Xenopus tropicalis rplp1 (60S acidic ribosomal protein P1)

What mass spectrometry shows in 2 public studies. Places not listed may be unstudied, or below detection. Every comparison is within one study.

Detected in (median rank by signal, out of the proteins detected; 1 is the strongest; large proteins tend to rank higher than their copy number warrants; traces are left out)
toe tip: #320 of 2300 (1 study)
back skin: #310 of 2100 (1 study)
embryo: #590 of 1900 (1 study)
toe tip with claw: #820 of 2100 (1 study)

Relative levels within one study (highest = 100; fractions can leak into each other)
back skin 100, toe tip 79, toe tip with claw 21

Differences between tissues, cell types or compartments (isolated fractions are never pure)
Xenopus tropicalis | clawed inner toe tips vs back skin | 4.5x lower (n=3)